**Stress-induced protein SAM22 (PR-10), Glycine max**

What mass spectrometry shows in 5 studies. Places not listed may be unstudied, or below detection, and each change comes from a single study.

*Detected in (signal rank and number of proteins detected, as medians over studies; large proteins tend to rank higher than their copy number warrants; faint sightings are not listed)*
  soy milk  #40 of 160 (1 study)
  root  #1500 of 5500 (1 study)
  radicle  #1200 of 3100 (1 study)
  alternative protein food  #2600 of 4300 (1 study)

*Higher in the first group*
  first trifoliate leaves of soybean (Williams 82) seedlings grown hydroponically | low phosphate vs high phosphate | quantified only in Low phosphate (n=3)